# fleN – Antiactivator FleN in Pseudomonas aeruginosa

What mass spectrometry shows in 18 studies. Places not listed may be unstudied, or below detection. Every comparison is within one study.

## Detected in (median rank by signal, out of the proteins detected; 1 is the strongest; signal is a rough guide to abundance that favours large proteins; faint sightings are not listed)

- cultured cells (Pseudomonas aeruginosa with Pseudomonas phage WCHPA-P1)	no. 380 of 3400 (1 study)
- cultured cells	no. 790 of 2700 (16 studies, middle half 570 to 1100)
- intracellular in epithelial cells (Pseudomonas aeruginosa with Homo sapiens)	no. 1600 of 4200 (1 study)
- cultured cells (Pseudomonas aeruginosa with Pseudomonas phage phiKZ)	no. 1400 of 3000 (2 studies, 1200 to 1500)

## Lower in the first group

- nutrient-replete growth vs 48 h nitrogen starvation, in Pseudomonas aeruginosa UCBPP-PA14 cells in MOPS minimal medium: 2.1-fold (n=4)